Alanyl-tRNA synthetase 2, mitochondrial (AARS2), Chlorocebus sabaeus

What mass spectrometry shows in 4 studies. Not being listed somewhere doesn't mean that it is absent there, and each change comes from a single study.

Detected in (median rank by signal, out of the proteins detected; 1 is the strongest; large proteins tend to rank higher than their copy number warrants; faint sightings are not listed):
  COS-7 cells  rank 1800 of 7900 (1 study)
  Vero E6 cells  rank 1500 of 5100 (2 studies, 1000 to 1900)
  Vero E6 cells (Chlorocebus sabaeus with Severe acute respiratory syndrome coronavirus 2)  rank 1400 of 4400 (3 studies, 580 to 1800)